TG 16:0_40:8

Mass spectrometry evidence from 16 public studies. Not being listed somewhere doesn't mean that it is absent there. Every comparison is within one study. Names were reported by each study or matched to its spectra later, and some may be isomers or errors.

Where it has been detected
- blood plasma (Homo sapiens); 4 studies
- liver (Mus musculus); 2 studies
- blood serum (Homo sapiens); 1 study
- umbilical cord blood plasma (Homo sapiens); 1 study
- MCF-7 cells (Homo sapiens); 1 study
- T-47D cells (Homo sapiens); 1 study
- feces (Homo sapiens); 1 study
- A549 cells (Homo sapiens); 1 study
- bone marrow-derived macrophages (Mus musculus); 1 study
- liver tumor (Mus musculus); 1 study
- blood plasma (Mus musculus); 1 study
- white adipose tissue (Myotis lucifugus); 1 study
- liver (Rattus norvegicus); 1 study

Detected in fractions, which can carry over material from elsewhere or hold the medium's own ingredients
- SH-SY5Y cells, endolysosomes (Homo sapiens); 1 study

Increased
- plasma of mice bearing A375 human melanoma xenografts | long-chain triglyceride ketogenic diet vs control diet | 2.5-fold (n=11)
- plasma of mice bearing A375 human melanoma xenografts | LCT-MCT ketogenic diet vs control diet | 2.5-fold (n=10)
- plasma of mice bearing WM3000 human melanoma xenografts | long-chain triglyceride ketogenic diet vs control diet | 4.6-fold (n=12)
- plasma of mice bearing WM3000 human melanoma xenografts | LCT-MCT ketogenic diet vs control diet | 5.1-fold (n=12)
- bone marrow-derived macrophages from male C57BL/6J mice | TLR3 ligand (48 h) vs no ligand, both preloaded with acetylated LDL | 5-fold (n=4)
- bone marrow-derived macrophages from male C57BL/6J mice | TLR4 ligand (48 h) vs no ligand, both preloaded with acetylated LDL | 11-fold (n=4)
- bone marrow-derived macrophages from male C57BL/6J mice | TLR7 ligand (48 h) vs no ligand, both preloaded with acetylated LDL | 7.5-fold (n=4)
- bone marrow-derived macrophages from male C57BL/6J mice | TLR9 ligand (48 h) vs no ligand, both preloaded with acetylated LDL | 1.7-fold (n=4)
- bone marrow-derived macrophages differentiated in culture from C57BL/6J mice | TLR4 ligand (48 h) vs untreated | quantified only in TLR4 48 h (n=4)
- bone marrow-derived macrophages from C57BL/6J mice | TLR2 ligand (48 h) vs untreated | 4.3-fold (n=4)
- bone marrow-derived macrophages from C57BL/6J mice | TLR3 ligand (48 h) vs untreated | 39-fold (n=4)
- bone marrow-derived macrophages from C57BL/6J mice | TLR4 ligand (48 h) vs untreated | 30-fold (n=4)
- bone marrow-derived macrophages from C57BL/6J mice | TLR7 ligand (48 h) vs untreated | 27-fold (n=4)
- bone marrow-derived macrophages from C57BL/6J mice | TLR9 ligand (48 h) vs untreated | 9.8-fold (n=4)
- bone marrow-derived macrophages from C57BL/6J mice, wild-type | TLR4 ligand vs untreated | quantified only in TLR4 (n=4)
- bone marrow-derived macrophages from C57BL/6J mice, IFNAR knockout | interferon-gamma vs untreated, in IFNAR knockout cells | 1.8-fold (n=4)
- bone marrow-derived macrophages from C57BL/6J mice, IFNAR knockout | TLR4 ligand vs untreated, in IFNAR knockout cells | 2.3-fold (n=4)
- bone marrow-derived macrophages from C57BL/6J mice, IFNAR knockout | TLR4 ligand plus interferon-gamma vs untreated, in IFNAR knockout cells | 8.9-fold (n=4)
- liver of adult male C57BL/6N mice | high fat diet vs control diet, both PBS injected | 6.6-fold (n=4)
- human MCF-7 breast cancer cells | giredestrant (1 nM, 7 days) vs DMSO | 2-fold (n=4)
- human MCF-7 breast cancer cells | palbociclib (200 nM, 7 days) vs DMSO | 2-fold (n=4)
- human MCF-7 breast cancer cells | giredestrant plus palbociclib (7 days) vs DMSO | 5.7-fold (n=4)

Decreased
- liver of adult male mice | chronic 10% CCl4 vs olive oil control | 2.2-fold (n=6)
- human T-47D breast cancer cells | giredestrant (1 nM, 7 days) vs DMSO | 1.8-fold (n=4)
- human T-47D breast cancer cells | giredestrant plus palbociclib (7 days) vs DMSO | 3-fold (n=4)